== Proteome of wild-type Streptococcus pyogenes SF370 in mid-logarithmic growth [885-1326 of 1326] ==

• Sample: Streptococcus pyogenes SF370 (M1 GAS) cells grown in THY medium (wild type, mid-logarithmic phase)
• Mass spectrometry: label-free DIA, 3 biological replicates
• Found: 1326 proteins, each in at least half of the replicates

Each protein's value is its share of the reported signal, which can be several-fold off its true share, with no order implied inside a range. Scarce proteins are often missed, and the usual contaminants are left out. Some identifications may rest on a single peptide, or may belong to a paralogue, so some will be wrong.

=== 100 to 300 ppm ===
symbol	description
abiR	
arsC	
asp	
csn2	CRISPR-associated protein Csn2
cysE	
deaD2	
dgk	
dppE	
ffh	
guaC	GMP reductase
hsdR	
iscU	Iron-sulfur cluster assembly scaffold protein IscU
isp2	
kdgK	
lacB2	Galactose-6-phosphate isomerase subunit LacB 2
lacE	
lacR.2	
lepA	Elongation factor 4
licT	
mur1.2	
nth	
ntpE	
ntpJ	
nupC	
potB	
proB	Glutamate 5-kinase
proC	
radA	DNA repair protein RadA
rnhB	Ribonuclease HII
rpmG1	Large ribosomal subunit protein bL33A
ruvA	Holliday junction branch migration complex subunit RuvA
satD	
SPy_0016	Amino acid permease
SPy_0159	Membrane associated protein
SPy_0207	Biotin transporter
SPy_0210	Transglutaminase-like domain-containing protein
SPy_0307	CRM domain-containing protein
SPy_0310	
SPy_0390	Uncharacterized protein
SPy_0439	Thoeris anti-defense 2-like domain-containing protein
SPy_0477	Nudix hydrolase domain-containing protein
SPy_0505	Glutamine cyclotransferase
SPy_0536	Coenzyme F420:L-glutamate ligase-like domain-containing protein
SPy_0537	Dehydrogenase
SPy_0568	Hydrolase
SPy_0596	Uncharacterized protein
SPy_0667	Phage protein
SPy_0722	Chorismate mutase domain-containing protein
SPy_0749	Queuosine transporter QueT
SPy_0887	Virulence factor relevant regulator
SPy_0895	Histidine protein kinase
SPy_1114	RCK C-terminal domain-containing protein
SPy_1127	Pseudouridine synthase
SPy_1216	Protein-ADP-ribose hydrolase
SPy_1257	ABC transporter (ATP-binding protein)
SPy_1290	Lipoprotein
SPy_1391	
SPy_1392	Oxalate:formate antiporter
SPy_1410	1-acylglycerol-3-phosphate O-acyltransferase
SPy_1487	HIRAN domain-containing protein
SPy_1491	DUF2140 family protein
SPy_1506	Amino acid ABC transporter (ATP-binding protein)
SPy_1519	Pyridoxal phosphate homeostasis protein
SPy_1581	Cupin type-2 domain-containing protein
SPy_1604	Glycoside hydrolase family 38 central domain-containing protein
SPy_1622	Sensor histidine kinase
SPy_1795	High-affinity heme uptake system protein IsdE
SPy_2053	Transcriptional regulator
SPy_2065	TcaA 4th domain-containing protein
SPy_2104	UPF0246 protein SPy_2104/M5005_Spy1788
SPy_2155	DUF2179 domain-containing protein
SPy_2172	Transcription regulator PadR N-terminal domain-containing protein
SPy_2199	Peptidase M16 C-terminal domain-containing protein
tag	

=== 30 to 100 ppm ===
gene	description
acpP	Acyl carrier protein
adcA	Zinc-binding protein AdcA
agaD	
agaV	
amiC	
amyA	
aroC	Chorismate synthase
aroK	
atoD.1	
bglA	
cas9	CRISPR-associated endonuclease Cas9/Csn1
citF	
citX	Probable apo-citrate lyase phosphoribosyl-dephospho-CoA transferase
coaE	Dephospho-CoA kinase
comEB	
copY	
csrR	
dacA	
dexB	
dexS	
dinG	
divIB	
divIC	
dltB	
dnaE	DNA polymerase III subunit alpha
dnaG	
dppB	
fbp	
fhuD	
ftsL	
ftsW	
gabD	
glpO	Alpha-glycerophosphate oxidase
hasC1	UTP--glucose-1-phosphate uridylyltransferase 1
hlyA1	
holA	
hrcA	Heat-inducible transcription repressor HrcA
hutG	Formimidoylglutamase
hylA	
int2	
kup	Probable potassium transport system protein Kup
lacA1	Galactose-6-phosphate isomerase subunit LacA 1
lacB1	Galactose-6-phosphate isomerase subunit LacB 1
lacG	6-phospho-beta-galactosidase
lrp	
malF	
malG	
malM	
malR	
malX	
metB	
mur1.1	
murM	
mutR	
mutS2	Endonuclease MutS2
mvaS.1	
nagA	
nagB	Glucosamine-6-phosphate deaminase
ntpC	
oadA	
opuABC	
pbp2A	
pdxK	
priA	
pstC2	
pulA	
recF	DNA replication and repair protein RecF
recG	
recO	DNA repair protein RecO
recX	Regulatory protein RecX
regR	
relA	
rgpBc	
rgpCc	
rimP	Ribosome maturation factor RimP
rnhC	Ribonuclease HIII
rpsU	Small ribosomal subunit protein bS21
rsmH	Ribosomal RNA small subunit methyltransferase H
scpA	Segregation and condensation protein A
scpB	Segregation and condensation protein B
smpB	SsrA-binding protein
snf	
speH	Exotoxin type H
SPy_0012	Beta-lactamase
SPy_0040	MORN repeat protein
SPy_0045	Probable multidrug resistance protein NorM
SPy_0129	Sortase B
SPy_0181	Transcriptional regulator
SPy_0182	Metallo-beta-lactamase domain-containing protein
SPy_0235	dUTP diphosphatase
SPy_0242	Histidine kinase, possibly involved in competence
SPy_0244	Histidine kinase
SPy_0259	Uncharacterized protein
SPy_0312	Methyltransferase domain-containing protein
SPy_0339	Replicative helicase loading/DNA remodeling protein DnaB N-terminal winged helix domain-containing protein
SPy_0343	Uncharacterized protein
SPy_0356	rRNA methylase
SPy_0359	UPF0154 protein SPy_0359/M5005_Spy0302
SPy_0373	Riboflavin transporter
SPy_0376	Radical SAM core domain-containing protein
SPy_0382	DUF1803 domain-containing protein
SPy_0410	Arsenate reductase
SPy_0518	ABC transporter (ATP-binding protein)
SPy_0535	Xylose isomerase-like TIM barrel domain-containing protein
SPy_0542	UDP-glucose 6-dehydrogenase
SPy_0570	Drug resistance protein
SPy_0576	Permease
SPy_0587	General stress protein
SPy_0589	DUF3270 family protein
SPy_0593	Transcriptional coactivator p15 (PC4) C-terminal domain-containing protein
SPy_0642	4Fe-4S ferredoxin-type domain-containing protein
SPy_0656	Uncharacterized protein
SPy_0664	Phage protein
SPy_0666	Phage protein
SPy_0679	Methyltransferase
SPy_0703	Phage protein
SPy_0710	N-acetylmuramoyl-L-alanine amidase
SPy_0743	Streptolysin S biosynthesis protein
SPy_0744	ABC transporter (ATP-binding protein)
SPy_0747	Endonuclease/exonuclease/phosphatase domain-containing protein
SPy_0808	Methyltransferase
SPy_0811	UPF0342 protein SPy_0811/M5005_Spy0626
SPy_0818	Capsule synthesis protein CapA domain-containing protein
SPy_0839	Glycerophosphodiester phosphodiesterase
SPy_0846	HTH tetR-type domain-containing protein
SPy_0874	Two-component response regulator
SPy_0875	histidine kinase
SPy_0904	ABC transporter (Permease)
SPy_0938	Uncharacterized protein
SPy_0958	Phage recombination protein Bet
SPy_1016	ABC transporter substrate-binding protein
SPy_1025	ABC transporter (ATP-binding protein)
SPy_1035	
SPy_1047	
SPy_1059	Phospotransferase system (PTS), enzyme II, component C
SPy_1060	Phospotransferase system (PTS), enzyme II component D
SPy_1062	Two-component response regulator
SPy_1063	Periplasmic-iron-binding protein
SPy_1065	Acetyltransferase
SPy_1093	serine-type D-Ala-D-Ala carboxypeptidase
SPy_1094	NodB homology domain-containing protein
SPy_1131	Na+ driven multidrug efflux pump
SPy_1134	ABC transporter (Binding protein)
SPy_1138	FAD:protein FMN transferase
SPy_1158	DAGKc domain-containing protein
SPy_1160	DUF1836 domain-containing protein
SPy_1161	Ribosome biogenesis GTPase A
SPy_1174	Transcarboxylase subunit
SPy_1179	Transcriptional regulator
SPy_1180	Mg2+/citrate complex transporter
SPy_1198	Repressor protein
SPy_1201	UPF0122 protein SPy_1201/M5005_Spy0916
SPy_1202	Transcription regulator, GntR family
SPy_1218	Luciferase-like domain-containing protein
SPy_1219	Trimethylamine dehydrogenase
SPy_1232	Methyltransferase small domain-containing protein
SPy_1236	histidine kinase
SPy_1246	Nucleolar protein
SPy_1258	Transcriptional regulator (TetR/AcrR family)
SPy_1263	Small integral membrane protein
SPy_1272	Cation efflux system protein
SPy_1297	Transcription regulator (LacI family)
SPy_1353	Uncharacterized protein
SPy_1355	CBS domain-containing protein
SPy_1366	PrsW family intramembrane metalloprotease
SPy_1385	DUF3169 family protein
SPy_1386	Transcriptional regulator protein
SPy_1411	Methyltransferase small domain-containing protein
SPy_1494	Uncharacterized protein
SPy_1507	Amino acid ABC transporter (Permease protein)
SPy_1515	RNA-binding S4 domain-containing protein
SPy_1528	Rhodanese domain-containing protein
SPy_1535	Ribose transport operon repressor
SPy_1548	Uncharacterized protein
SPy_1553	Two-component sensor kinase
SPy_1564	Uncharacterized protein
SPy_1567	HD Cas3-type domain-containing protein
SPy_1569	Shikimate kinase
SPy_1582	Methyltransferase domain-containing protein
SPy_1587	Two-component sensor response regulator
SPy_1589	DUF624 domain-containing protein
SPy_1596	Transcriptional regulator
SPy_1599	Beta-glucosidase
SPy_1600	Hyaluronidase
SPy_1603	Glycosyl hydrolase
SPy_1606	Uncharacterized RNA methyltransferase SPy_1606/M5005_Spy1319
SPy_1608	Nucleoside triphosphate/diphosphate phosphatase
SPy_1619	Polyribonucleotide nucleotidyltransferase (General stress protein)
SPy_1623	Uncharacterized protein
SPy_1658	Amino acid ABC transproter (Permease protein)
SPy_1701	Glycine transporter domain-containing protein
SPy_1711	PTS system, enzyme IIA component
SPy_1737	Hydrolase
SPy_1741	Uncharacterized protein
SPy_1765	D,D-carboxypeptidase
SPy_1787	ABC transporter (ATP-binding protein)
SPy_1788	Cobalt transport protein
SPy_1790	ABC transporter (ATP-binding protein)
SPy_1791	ABC transporter (ATP-binding protein)
SPy_1793	ABC transporter (ATP-binding protein)
SPy_1845	Uncharacterized protein
SPy_1852	Sodium:solute symporter
SPy_1861	Repressor-phage associated
SPy_1862	Nucleoid-associated protein SPy_1862/M5005_Spy1580
SPy_1866	Uncharacterized protein
SPy_1903	Glycerate kinase
SPy_1940	
SPy_1987	Ribosomal RNA small subunit methyltransferase E
SPy_2026	histidine kinase
SPy_2029	ABC transporter (ATP-binding protein)
SPy_2054	Lactose phosphotransferase system repressor
SPy_2055	Pyruvate formate-lyase activating enzyme
SPy_2106	N-acetyltransferase domain-containing protein
SPy_2153	DUF2179 domain-containing protein
SPy_2173	DUF1700 domain-containing protein
SPy_2205	Putative sugar uptake protein SPy_2205/M5005_Spy1856
SPy_2209	DUF2179 domain-containing protein
sunL	
tal	Probable transaldolase
tmcAL	tRNA(Met) cytidine acetate ligase
trcF	
trmB	tRNA (guanine-N(7)-)-methyltransferase
truA	tRNA pseudouridine synthase A
whiA	Probable cell division protein WhiA
xseB	Exodeoxyribonuclease 7 small subunit

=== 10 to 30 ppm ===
gene	protein name
amyB	
aroE.2	
bglA.2	
citE	
dnaQ	
ftsK	DNA translocase FtsK
glpK	Glycerol kinase
hasB	UDP-glucose 6-dehydrogenase
hutU	
int3	
isp	
lacD1	Tagatose 1,6-diphosphate aldolase 1
lmb	
malA	Maltodextrose utilization protein MalA
malD	
nanH	
pbpX	
pepDB	Probable dipeptidase B
recU	Holliday junction resolvase RecU
rlmH	Ribosomal RNA large subunit methyltransferase H
rnr	
rsuA	
salX	
scrR	
smeZ	
speJ	
SPy_0004	DUF951 domain-containing protein
SPy_0117	DUF4651 domain-containing protein
SPy_0140	acetyl-CoA C-acetyltransferase
SPy_0177	3-hexulose-6-phosphate synthase
SPy_0216	Regulatory protein-RofA related
SPy_0228	HTH marR-type domain-containing protein
SPy_0305	Uncharacterized protein
SPy_0357	HD domain-containing protein
SPy_0365	Tyrosine recombinase XerD-like
SPy_0421	Permease
SPy_0437	Uncharacterized protein
SPy_0527	DUF3114 domain-containing protein
SPy_0572	PTS system sucrose-specific EIIBCA component
SPy_0601	Endolysin, phage associated
SPy_0686	Phage protein
SPy_0688	Major head protein, phage associated
SPy_0694	Major tail shaft protein, phage associated
SPy_0698	Phage tail protein
SPy_0700	Tail spike domain-containing protein
SPy_0741	YcaO domain-containing protein
SPy_0843	Gram-positive cocci surface proteins LPxTG domain-containing protein
SPy_0872	Secreted 5'-nucleotidase
SPy_0975	Phage head morphogenesis domain-containing protein
SPy_0978	Ribbon-helix-helix protein CopG domain-containing protein
SPy_1024	Uncharacterized protein
SPy_1061	Two-component sensor histidine kinase
SPy_1106	Transcriptional regulatory protein
SPy_1110	Malic enzyme ((S)-malate:NAD+ oxidoreductase (Decarboxylating))
SPy_1184	Decarboxylase, beta subunit
SPy_1210	HTH gntR-type domain-containing protein
SPy_1254	Type I restriction-modification system specificty subunit
SPy_1255	ABC3 transporter permease C-terminal domain-containing protein
SPy_1356	Acetyl transferase
SPy_1401	DUF3114 domain-containing protein
SPy_1424	Formate dehydrogenase
SPy_1516	YggT family protein
SPy_1552	Cytoplasmic protein
SPy_1565	CRISPR-associated protein, Csd1 family
SPy_1592	ABC transporter substrate binding lipoprotein
SPy_1602	Transcription regulator
SPy_1610	Transposase
SPy_1709	PTS system, enzyme IIC component
SPy_1710	PTS system, enzyme IIB component
SPy_1764	N-acetyl-muramidase
SPy_1870	Transcriptional regulator (GntR family)
SPy_1950	PTS EIIB type-2 domain-containing protein
SPy_1986	PTS system, enzyme II, A component
SPy_2006	Histidine triad protein
SPy_2050	Permease IIC component
SPy_2051	PTS system, enzyme IIB
SPy_2063	Pseudouridine synthase
SPy_2087	HutD family protein
SPy_2099	Trehalose operon repressor
SPy_2115	Arsenate reductase
SPy_2169	Integral membrane protein
SPy_2211	ABC transporter, permease protein

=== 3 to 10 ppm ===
gene name	protein name
agaF	
araD	
citD	Citrate lyase acyl carrier protein
dinB	DNA polymerase IV
endoS	Endo-beta-N-acetylglucosaminidase EndoS
hasA	Hyaluronan synthase
hutH	Histidine ammonia-lyase
hutI	Imidazolonepropionase
lacC	Tagatose-6-phosphate kinase
mutY	
rpsN	Small ribosomal subunit protein uS14A
sagH	
shr	Streptococcal hemoprotein receptor
sic	
ska	Streptokinase A
SPy_0136	Uncharacterized protein
SPy_0175	PTS EIIB type-2 domain-containing protein
SPy_0176	Ascorbate-specific PTS system EIIA component
SPy_0178	L-ribulose-5-phosphate 3-epimerase
SPy_0252	Sugar transporter sugar binding lipoprotein
SPy_0539	Hypothetical protein
SPy_0682	Minor capsid protein, phage associated
SPy_0683	Minor capsid protein, phage associated
SPy_0685	Uncharacterized protein
SPy_0746	ABC transporter (ATP-binding protein)
SPy_0797	Uncharacterized protein
SPy_0976	Uncharacterized protein
SPy_0984	Major capsid protein
SPy_1018	ABC transport protein (Permease)
SPy_1111	Zinc-containing alcohol dehydrogenase
SPy_1156	Uncharacterized protein
SPy_1203	Uncharacterized protein
SPy_1340	Major facilitator superfamily (MFS) profile domain-containing protein
SPy_1363	DUF3272 domain-containing protein
SPy_1425	Niacin transporter NiaX
SPy_1457	Structural protein-phage associated
SPy_1718	Esterase
SPy_1863	Transcriptional activator regulator protein
SPy_1947	Transaldolase
SPy_2009	Gram-positive cocci surface proteins LPxTG domain-containing protein
tilS	tRNA(Ile)-lysidine synthase
ugl	Unsaturated chondroitin disaccharide hydrolase
xerS	Tyrosine recombinase XerS

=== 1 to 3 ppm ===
gene name	name
fhs2	Formate--tetrahydrofolate ligase 2
lacF	
M5005_Spy1772	Glutamate formimidoyltransferase
malC	
malP	
nga	
prtS	
pyrP	
SPy_0671	Primase C-terminal 2 domain-containing protein
SPy_0697	Tape measure protein N-terminal domain-containing protein
SPy_0702	Gp58-like domain-containing protein
SPy_2135	Replication protein

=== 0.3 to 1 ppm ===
gene	protein name
epf	
mf3	
slo	Streptolysin O
SPy_0689	Uncharacterized protein

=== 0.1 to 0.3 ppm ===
gene	description
sagB	
SPy_2091	Regulatory protein